**GLYMA_08G108900 – Serine hydroxymethyltransferase, Glycine max [A0A0R0IUS1]**

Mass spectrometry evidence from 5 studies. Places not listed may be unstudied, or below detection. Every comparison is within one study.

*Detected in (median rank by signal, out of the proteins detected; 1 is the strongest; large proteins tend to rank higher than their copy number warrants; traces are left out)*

* leaf [#270 of 1400 (2 studies, 140 to 390)]
* miso (microbial community with Glycine max) [#290 of 1200 (1 study)]
* leaf (Glycine max with Tetranychus urticae) [#300 of 840 (1 study)]
* tempeh (microbial community with Glycine max) [#390 of 1100 (1 study)]
* alternative protein food [#960 of 4300 (1 study)]
* radicle [#1200 of 3100 (1 study)]